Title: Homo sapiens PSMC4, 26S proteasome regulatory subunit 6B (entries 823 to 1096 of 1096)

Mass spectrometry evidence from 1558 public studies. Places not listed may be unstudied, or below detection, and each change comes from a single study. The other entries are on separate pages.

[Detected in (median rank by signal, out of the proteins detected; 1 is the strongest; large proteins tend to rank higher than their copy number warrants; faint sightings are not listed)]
* honeycomb cyst airway — #1300 of 3500 (1 study)
* pancreatic tumor stroma — #990 of 1900 (1 study)
* mammary xenograft tumor (Homo sapiens with Mus musculus) — #2000 of 8100 (1 study)
* lung airway cells — #880 of 1500 (1 study)
* 3D intestinal model (Homo sapiens with Entamoeba histolytica) — #800 of 1200 (1 study)
* decidua — #1000 of 1900 (1 study)
* substantia nigra — #1600 of 5000 (2 studies, 1400 to 1800)
* fibroblastic foci — #1000 of 2000 (2 studies, 660 to 1400)
* small airway — #1200 of 2600 (1 study)
* diffuse intrinsic pontine glioma cells — #1200 of 2600 (1 study)
* AML blasts — #1800 of 5800 (2 studies, 730 to 2900)
* 1411H cells — #1100 of 2100 (1 study)
* duodenum — #920 of 1500 (1 study)
* distal colon — #940 of 1600 (1 study)
* RERF-LC-KJ cells — #1400 of 3300 (1 study)
* 3D bone model — #1400 of 3300 (1 study)
* menstrual blood-derived mesenchymal stem cells — #860 of 1300 (1 study)
* B cells — #1300 of 2900 (3 studies, 1000 to 1600)
* proximal colon — #960 of 1600 (1 study)
* aortic valve — #1500 of 3800 (1 study)
* H292 cells — #1000 of 1700 (1 study)
* epithelium overlying fibroblastic foci — #1200 of 2500 (1 study)
* proximal tubular epithelial cells — #2000 of 6400 (1 study)
* thoracic aorta — #2000 of 6800 (1 study)
* gingival crevicular fluid (Homo sapiens with microbial community) — #1200 of 2500 (1 study)
* frontal cortex — #1600 of 4100 (3 studies, 560 to 2400)
* drain fluid — #960 of 1500 (1 study)
* middle temporal gyrus — #1500 of 3200 (1 study)
* surgical drain fluid — #1100 of 1700 (1 study)
* sonicate fluid — #1400 of 2700 (1 study)
* thyroid — #1200 of 1900 (2 studies, 1100 to 1200)
* placenta — #1200 of 2000 (2 studies, 920 to 1500)
* terminal ileum — #1000 of 1500 (1 study)
* sensorimotor cortex — #1500 of 3200 (1 study)
* cerebellum — #1700 of 3700 (5 studies, 730 to 2500)
* ocular surface — #1100 of 1600 (1 study)
* amygdala — #1100 of 1700 (1 study)
* mitral valve — #1500 of 3000 (1 study)
* carotid artery — #1300 of 2200 (1 study)
* bronchoalveolar lavage fluid — #1900 of 4600 (1 study)
* HFE145 cells — #1400 of 2400 (1 study)
* PEO1 cells — #2300 of 6300 (1 study)
* perirhinal cortex — #2000 of 4900 (1 study)
* temporal lobe — #1800 of 3800 (1 study)
* femoral artery — #1800 of 3600 (1 study)
* trigeminal ganglion — #1400 of 2300 (1 study)
* sputum — #1400 of 2200 (2 studies, 1000 to 1800)
* parietal cortex — #1800 of 3700 (1 study)
* spleen — #1700 of 3200 (1 study)
* MKN45 cells — #1500 of 2400 (1 study)
* intracellular in epithelial cells (Pseudomonas aeruginosa with Homo sapiens) — #2000 of 4200 (1 study)
* infrarenal aorta — #1500 of 2300 (1 study)
* motor cortex — #1800 of 3000 (1 study)
* medulla oblongata — #1800 of 2900 (1 study)
* occipital cortex — #2300 of 3800 (1 study)
* occipital artery — #2500 of 4200 (1 study)
* temporal artery — #2600 of 4200 (1 study)

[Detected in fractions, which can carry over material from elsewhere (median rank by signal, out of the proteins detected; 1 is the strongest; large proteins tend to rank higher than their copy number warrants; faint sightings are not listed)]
* primary NK cells, extracellular vesicles — #71 of 1700 (1 study)
* MIHA cells, extracellular vesicles — #110 of 1800 (1 study)
* LNCaP cells, extracellular vesicles — #170 of 3800 (1 study)
* HS-5 cells, culture medium — #130 of 1900 (1 study)
* IMR-90 cells, soluble fraction — #250 of 7100 (1 study)
* H1299 cells, nuclear inclusions — #180 of 3300 (1 study)
* HEK293T cells, extracellular vesicles — #150 of 2100 (3 studies, 150 to 560)
* iPSC-derived cortical neurons, insoluble fraction — #190 of 3200 (1 study)
* HEK293 cells, cytosol — #240 of 3500 (1 study)
* MT-2 cells, culture medium (Homo sapiens with human T-lymphotropic virus 1) — #120 of 830 (1 study)
* fibroblasts, cytosol (Homo sapiens with Murine respirovirus) — #320 of 5900 (1 study)
* HEK293T cells, microsomes — #330 of 6400 (1 study)
* fibroblasts, cytosol — #330 of 6100 (1 study)
* K562 cells, NP-40-soluble fraction — #330 of 5400 (1 study)
* HEK293 cells, soluble fraction — #300 of 4300 (1 study)
* melanoma cells, 40S ribosomal subunits — #110 of 460 (1 study)
* red blood cells, membranes — #170 of 1100 (1 study)
* Expi293F cells, extracellular vesicles — #270 of 2900 (1 study)
* engineered vascular tissue, ECM-enriched extract (guanidine) — #450 of 7800 (1 study)
* MIA PaCa-2 cells, membranes — #240 of 2300 (1 study)
* PANC-1 cells, extracellular vesicles — #270 of 2500 (1 study)
* fetal cortex cerebroids, soluble ECM fraction — #290 of 2800 (1 study)
* HCT116 cells, cytoplasm — #300 of 3000 (2 studies, 290 to 300)
* DiFi cells, extracellular nanoparticles — #200 of 1300 (1 study)
* HIPEC cells, extracellular vesicles (Homo sapiens with Human betaherpesvirus 5) — #270 of 2300 (1 study)
* foreskin fibroblasts, nucleus — #380 of 4500 (1 study)
* breast fibroblasts, extracellular vesicles — #190 of 1100 (1 study)
* HEK293T cells, FUS droplets — #280 of 2400 (1 study)
* MM.1S cells, cell surface — #310 of 2900 (1 study)
* NCI-H358 cells in decellularized lung scaffold, extracellular matrix extract (Homo sapiens with Rattus norvegicus) — #320 of 3000 (1 study)
* HEK293F cells, cytoplasm — #460 of 5700 (1 study)
* C-33 A cells, cytoplasm — #300 of 2300 (1 study)
* MHCC97L cells, extracellular vesicles — #240 of 1500 (1 study)
* colorectal cancer cell lines, culture medium — #420 of 4100 (1 study)
* HEK293F cells, cytosol — #370 of 2900 (1 study)
* HIPEC cells, extracellular vesicles — #330 of 2200 (1 study)
* MDA-MB-231 cells, nucleus — #480 of 4600 (1 study)
* pancreatic cancer cell lines, culture medium — #460 of 4100 (1 study)
* BEAS-2B cells, cytoplasm — #450 of 3800 (1 study)
* AMO-1 cells, cell surface — #370 of 2600 (3 studies, 220 to 470)
* IMR-90 cells, insoluble fraction — #620 of 7300 (1 study)
* breast adipose tissue, extracellular vesicles — #350 of 2300 (1 study)
* HEK293T cells, gel filtration complex fractions — #290 of 1500 (1 study)
* HCT116 cells, extracellular vesicles — #330 of 1800 (1 study)
* HCT116 cells, nucleus — #410 of 2900 (2 studies, 220 to 610)
* MDA-MB-231 cells, cytosol — #500 of 4200 (1 study)
* AGS cells, extracellular vesicles (Homo sapiens with Helicobacter pylori) — #310 of 1600 (1 study)
* LAPC-4 cells, extracellular vesicles — #590 of 5600 (1 study)
* engineered vascular tissue, soluble extract — #710 of 8100 (1 study)
* lung cancer cell lines, culture medium — #500 of 4100 (1 study)
* AC16 cells, extracellular vesicles — #360 of 2000 (1 study)
* vascular smooth muscle cells, extracellular vesicles — #500 of 3900 (1 study)
* cancer-associated fibroblasts, culture medium — #520 of 4100 (1 study)
* KE-37 cells, centrosomes — #450 of 3000 (1 study)
* trophectoderm stem cells, nanovesicles — #380 of 2100 (1 study)
* MHCCLM3 cells, extracellular vesicles — #320 of 1500 (1 study)
* endothelial cells, extracellular vesicles — #280 of 1100 (1 study)
* kidney organoids, cellular fraction — #540 of 4100 (1 study)
* AGS cells, extracellular vesicles — #320 of 1400 (1 study)
* fetal cortex cerebroids, cellular CHAPS-soluble fraction — #450 of 2700 (1 study)
* HEK293T cells, REEP5-positive ER membrane vesicles — #530 of 3700 (1 study)
* HEK293 cells, polysome fractions 9-10 — #470 of 2900 (1 study)
* MDA-MB-231 cells, extracellular vesicles — #400 of 2000 (1 study)
* SW480 cells, extracellular vesicles — #410 of 2000 (1 study)
* PC-3 cells, membranes — #620 of 4600 (1 study)
* foreskin fibroblasts, cytoplasm — #700 of 5900 (1 study)
* L363 cells, cell surface — #500 of 3000 (1 study)
* BLaER1 cells, chromatin — #640 of 4800 (1 study)
* Huh7 cells, cytoplasm — #710 of 5700 (1 study)
* SH-SY5Y cells, extracellular neuromelanin-like granules — #410 of 1900 (1 study)
* SK-OV-3 cells, extracellular vesicles — #320 of 1200 (1 study)
* MCF-7 cells, extracellular vesicles — #460 of 2400 (2 studies, 390 to 530)
* JEG-3 cells, extracellular vesicles — #380 of 1600 (1 study)
* kidney organoids, extracellular matrix — #570 of 3500 (1 study)
* KOPN-8 cells, cell surface — #450 of 2100 (1 study)
* K562 cells, extracellular vesicles — #330 of 1200 (1 study)
* fibroblasts, nucleus — #790 of 6600 (1 study)
* fibroblasts, nucleus (Homo sapiens with Murine respirovirus) — #790 of 6600 (1 study)
* KU812 cells, RNA-binding proteome — #370 of 1400 (1 study)
* Huh7 cells, culture medium — #380 of 1400 (1 study)
* SU-DHL-5 cells, chromatin — #590 of 3400 (1 study)
* iPSC-derived astrocytes, extracellular vesicles (Homo sapiens with JC polyomavirus) — #620 of 3600 (1 study)
* MDS-L cells, nucleus — #510 of 2400 (1 study)
* seminal plasma, extracellular vesicles — #500 of 2200 (1 study)
* iPSC-derived motor neurons, synaptosomes — #610 of 3300 (1 study)
* NGP cells, plasma membrane — #780 of 5500 (1 study)
* LoVo cells, extracellular vesicles — #480 of 2000 (1 study)
* iPSC-derived astrocytes, extracellular vesicles — #650 of 3600 (1 study)
* liver, microsomes — #670 of 3800 (1 study)
* virions (Human betaherpesvirus 5 with Homo sapiens) — #520 of 2300 (2 studies, 500 to 530)
* U2OS cells, mitochondria-enriched membranes — #690 of 3900 (1 study)
* HEK293 cells, culture medium — #560 of 2500 (1 study)
* SiHa cells, cytoplasm — #520 of 2200 (1 study)
* A549 cells, early endosomes (Homo sapiens with Influenza A virus) — #970 of 7400 (1 study)
* ARH-77 cells, cell surface — #560 of 2500 (1 study)
* brain microvascular endothelial cells, extracellular vesicles — #440 of 1500 (3 studies, 440 to 710)
* U937 cells, culture medium — #520 of 2100 (1 study)
* KG-1a cells, SMA-resistant membranes — #590 of 2700 (1 study)
* A549 cells, late endosomes (Homo sapiens with Influenza A virus) — #980 of 7200 (1 study)
* Jurkat cells, extracellular vesicles — #760 of 4100 (2 studies, 600 to 920)
* MEG-01 cells, secretome — #580 of 2300 (1 study)
* HUVEC, culture medium — #670 of 3100 (1 study)
* MDA-MB-231 cells, membranes — #790 of 4300 (1 study)
* MIA PaCa-2 cells, culture medium — #610 of 2600 (2 studies)
* U2OS cells, nucleus — #670 of 3100 (1 study)
* glioblastoma cells, culture medium — #580 of 2400 (1 study)
* naive pluripotent stem cells, chromatin — #910 of 5600 (1 study)
* virions (Zaire ebolavirus with Homo sapiens) — #700 of 3300 (1 study)
* PC-3 cells, extracellular vesicles — #740 of 3600 (1 study)
* 16HBE14o- cells, microvesicles — #760 of 3800 (1 study)
* pancreatic ductal adenocarcinoma cells, secretome — #690 of 3100 (1 study)
* SH-SY5Y cells, mitochondria — #680 of 3000 (1 study)
* NB-EBC1 cells, plasma membrane — #900 of 5000 (1 study)
* HCT116 cells, membranes — #780 of 3800 (1 study)
* trophectoderm stem cells, extracellular vesicles — #620 of 2300 (1 study)
* HEK293F cells, nucleus — #940 of 5100 (1 study)
* MDA-MB-231 cells, sheddome supernatant — #590 of 2100 (1 study)
* iPSC-derived cardiac fibroblast matrix, decellularized extracellular matrix — #990 of 5700 (1 study)
* cerebral cortex, microvessels — #1000 of 6100 (1 study)
* PNT2 cells, membranes — #730 of 3000 (1 study)
* K562 cells, lysosomal insoluble fraction — #810 of 3600 (1 study)
* umbilical vein endothelial cells, mitochondria — #730 of 2900 (1 study)
* ASC52telo cells, extracellular vesicles — #820 of 3700 (1 study)
* RKO cells, culture medium — #640 of 2200 (1 study)
* RPMI 8226 cells, cell surface — #750 of 2900 (2 studies, 700 to 810)
* BEL-1 cells, cell surface — #680 of 2300 (1 study)
* MDA-MB-231 cells, culture medium — #780 of 3000 (1 study)
* EBV B lymphoblastoid cells, cell surface — #750 of 2700 (1 study)
* HCT116 cells, culture medium — #710 of 2500 (1 study)
* PANC-1 cells, culture medium — #780 of 2800 (1 study)
* spinal cord, synaptoneurosomes — #1100 of 5500 (1 study)
* pancreatic cancer cell lines, nucleus — #780 of 2800 (1 study)
* retinal pigment epithelium, mitochondria-enriched fraction — #950 of 4100 (1 study)
* pancreatic cancer cell lines, cell surface — #920 of 3600 (1 study)
* fibroblasts, organelles — #1300 of 6700 (1 study)
* neuroblastoma xenograft, plasma membrane — #1000 of 4300 (1 study)
* SHEP21N cells, membranes — #890 of 3200 (1 study)
* fibroblasts, organelles (Homo sapiens with Murine respirovirus) — #1300 of 6700 (1 study)
* angular gyrus, Sarkosyl-soluble fraction — #1000 of 4000 (1 study)
* HBEC34-KT cells, culture medium — #1200 of 5000 (1 study)
* brain white matter, myelin — #1200 of 4600 (1 study)
* LS1034 cells, culture medium — #1300 of 5700 (1 study)
* 16HBE14o- cells, microvesicles (Homo sapiens with Mycobacteroides abscessus) — #1200 of 4500 (1 study)
* cerebral cortex, synaptoneurosomes — #1300 of 5400 (1 study)
* SW480 cells, culture medium — #1300 of 5100 (1 study)
* rhabdomyosarcoma cells, membranes — #1200 of 4500 (1 study)
* IMR-5 cells, plasma membrane — #1300 of 4500 (1 study)
* SH-SY5Y cells, plasma membrane — #1300 of 4600 (1 study)
* metastatic melanoma tissue, extracellular vesicles — #1500 of 6000 (1 study)
* angular gyrus, sarkosyl-insoluble fraction — #2000 of 7500 (1 study)

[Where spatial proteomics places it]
* proteasome — U2OS cells, Flp-In 293 cells, HEK293 cells, iPSC-CMs, CFBE41o- cells, A549 cells

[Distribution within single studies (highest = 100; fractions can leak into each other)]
* KOPN-8 cells cell surface 100, EBV B lymphoblastoid cells cell surface 57, TOM-1 cells cell surface 53, BEL-1 cells cell surface 50, down to RS4;11 cells cell surface 35
* SET-2 cells 100, OCI-AML5 cells 90, SD-1 cells 87, U-937 cells 83, down to ME-1 cells 44
* PANC-1 cells 100, SW1990 cells 83, AsPC-1 cells 59, Panc 10.05 cells 55, down to MIA PaCa-2 cells 43
* GIN31 cells 100, GIN8 cells 62, astrocytes 50, GIN28 cells 36
* PANC-1 cells 100, PANC-1 and stellate cell co-culture 85, pancreatic stellate cells 11
* NIH:OVCAR-3 cells 100, SK-OV-3 cells 65, JHOC-5 cells 62, CaOV3 cells 53, down to KURAMOCHI cells 36
* fractions of neural stem cells: cytosol 100, whole 75, nucleus 19
* fractions of MDA-MB-231 cells: small extracellular vesicles 100, blebbisomes 36, motile vesicles 26, large extracellular vesicles 16

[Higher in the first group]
* PeS-9 (4 µM, 48 h) vs DMSO vehicle — human 22Rv1 prostate cancer cells — 1.9-fold (n=3)
* SARS-CoV-2 infection (24 h) vs mock — human Calu-3 cells — 1.4-fold (n=3)
* colon tumour vs non-tumour mucosa — extracellular vesicles isolated from the interstitium of human colon tissue — 1.8-fold (n=10)
* eosinophilic esophagitis vs healthy control — esophageal epithelial biopsies from adults — 1.6-fold (n=10)
* heat shock vs control — crude chromatin fraction of human HEK293 cells — 5.3-fold (n=3)
* heat shock followed by recovery vs control — crude chromatin fraction of human HEK293 cells — 4.2-fold (n=3)
* Httex1 72Q-GFP vs GFP alone — urea-soluble insoluble fraction of human HEK293 cells transfected with huntingtin exon 1 constructs — 12-fold (n=3)
* MG132 vs untreated, in wild type — mitochondria isolated from human HEK293 cells — 2-fold (n=3)
* GTPBP8 knockout vs wild type — mitochondria isolated from human HEK293 cells — 1.5-fold (n=3)
* MG132 vs DMSO in complete medium — human HEK293T cells — 1.8-fold (n=4)
* MG132 vs DMSO in cysteine-free medium — human HEK293T cells — 1.6-fold (n=4)
* HNF4A DNA-binding domain deletion vs wild type, at day 16 — immature hepatocytes (day 16 of differentiation) derived from human embryonic stem cells — 1.6-fold (n=4)
* elesclomol with CuCl2 vs vehicle (DMSO) — human HT-1080 fibrosarcoma cells — 1.3-fold (n=3)
* FGF2 (24 h) vs control — human MCF-7 breast cancer cells — 1.8-fold (n=3)
* FGF4 (24 h) vs control — human MCF-7 breast cancer cells — 1.6-fold (n=3)
* day 10 vs day 1 of differentiation, without IGF1 — primary human myotubes differentiated in culture from skeletal muscle myoblasts in serum-free medium — 1.5-fold (n=4)
* day 10 vs day 1 of differentiation, with IGF1 — primary human myotubes differentiated in culture from skeletal muscle myoblasts in serum-free medium — 1.6-fold (n=4)
* TGFb1 (20 ng/ml, 5 h) vs untreated, both with control siRNA — conditioned medium of immortalized Duchenne muscular dystrophy human myotubes — 2-fold (n=3)
* psoriatic lesional skin vs healthy skin — skin biopsies of human volunteers and psoriasis patients — 1.7-fold (n=5)
* lesional vs normally looking skin of psoriasis patients — skin biopsies of human volunteers and psoriasis patients — 1.5-fold (n=5)

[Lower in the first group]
* STM METTL3 inhibitor vs DMSO — secreted proteins in conditioned medium of cultured human cells — 1.6-fold (n=4)
* narciclasine (24 h) vs DMSO — human HMC3 microglial cells — 1.8-fold (n=3)
* day 11 of differentiation vs day 0 iPSCs — human Ff-I01 iPSCs differentiated into hepatocyte-like cells in 2D culture — 1.4-fold (n=3)
* day 13 of differentiation vs day 0 iPSCs — human Ff-I01 iPSCs differentiated into hepatocyte-like cells in 2D culture — 1.6-fold (n=3)
* day 17 of differentiation vs day 0 iPSCs — human Ff-I01 iPSCs differentiated into hepatocyte-like cells in 2D culture — 1.7-fold (n=2)
* differentiation day 4 (96 h) vs proliferating myoblasts (day -1) — immortalized human KM155C25 skeletal muscle satellite cells — 1.3-fold (n=3)
* RMC-7977 (168 h) vs DMSO — human PANC-1 pancreatic cancer cells — 1.6-fold (n=3)
* 500 nM decitabine vs untreated — human SKOV3-IP1 ovarian cancer cells — 2-fold (n=3)
* Sertoli cell only syndrome vs obstructive azoospermia with normal spermatogenesis — formalin-fixed paraffin-embedded testis biopsies from men with azoospermia — 1.6-fold (n=9)
* TNF plus cycloheximide (4 h) vs before treatment — culture supernatant of human THP-1 cells — 3.1-fold (n=4)
* TNF plus cycloheximide (24 h) vs before treatment — culture supernatant of human THP-1 cells — 3.8-fold (n=4)
* reconditioning with whole blood vs decellularized — tissue-engineered human veins — 1.3-fold (n=15)
* osteoblastic vs osteolytic prostate cancer bone metastasis — decalcified lumbar vertebral cancellous bone from human cadavers — 1.5-fold (n=14)

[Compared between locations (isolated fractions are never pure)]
* primary adipocytes vs stromal vascular fraction — Homo sapiens — 1.5-fold higher (n=7)
* density fraction 8 vs fraction 1 — extracellular vesicles isolated by density gradient from postmortem brain tissue of individuals with Alzheimer's disease — 3.1-fold lower (n=5)
* P1 subpopulation vs unfractionated bulk sEVs — Homo sapiens cardiac progenitor cells extracellular vesicles — 2.3-fold lower (n=4)
* P1 vs P2 subpopulation — small extracellular vesicles from human cardiac progenitor cell cultures, SEC-separated — 2.2-fold lower (n=4)
* nucleus vs cytosol, resting cells — Homo sapiens CD4+ T cells — 2.5-fold lower (n=3)
* membrane/organelle fraction vs cytosol, resting cells — Homo sapiens CD4+ T cells — 1.9-fold lower (n=3)
* nucleus vs cytoplasm in mock-infected cells — Homo sapiens cultured cells — 5.6-fold lower (n=4)
* supermeres vs extracellular vesicle pellet, 2D culture — conditioned medium of human DiFi colorectal cancer cells — quantified only in EV pellet 2D (n=3)
* supermeres vs extracellular vesicle pellet, 3D culture — conditioned medium of human DiFi colorectal cancer cells — quantified only in EV pellet 3D (n=3)
* nuclear vs cytoplasmic fraction, mock-infected — Homo sapiens foreskin fibroblasts — 2.6-fold higher (n=3)
* tumor cell regions vs cancer-associated fibroblast regions — Homo sapiens — 1.8-fold higher (n=3)
* nuclear fraction vs cytoplasmic fraction — Homo sapiens HEK293F cells — 2-fold lower (n=4)
* KURAMOCHI vs NIHOVCAR3 cells — Homo sapiens — 2.8-fold lower (n=6)
* MoVes vs small EVs — extracellular vesicles from human MDA-MB-231 breast cancer cells — 3.8-fold lower (n=3)
* nucleus vs whole cell input — human neural stem cells — 3.7-fold lower (n=4)
* nucleus vs cytosol — human neural stem cells — 4.8-fold lower (n=4)
* stroma vs tumor epithelium — Homo sapiens — 1.6-fold lower (n=15)
* small extracellular vesicles vs cell lysate — human SW480 colorectal cancer cells — 4.3-fold lower (n=3)
* large extracellular vesicles vs cell lysate — human SW480 colorectal cancer cells — 2.7-fold lower (n=3)
* small membrane-bound remnants vs cell lysate — human SW480 colorectal cancer cells — 1.9-fold higher (n=3)
* small extracellular vesicles vs cell lysate — human SW620 colorectal cancer cells — 6-fold lower (n=3)
* large extracellular vesicles vs cell lysate — human SW620 colorectal cancer cells — 4.9-fold lower (n=3)

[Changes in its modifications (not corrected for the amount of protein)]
* S28 phosphorylation (P43686): okadaic acid vs untreated — human retinal pigment epithelial cells — 2.2-fold higher (n=3)
* S355 phosphorylation (P43686): brigatinib (2.5 µM, 24 h) vs untreated — human OVCAR-8 ovarian cancer cells — 3.4-fold lower (n=3)
* S355 phosphorylation (P43686): vvDD-IL2 vaccinia virus infection vs mock — human PANC-1 pancreatic carcinoma cells — 3.5-fold lower (n=4)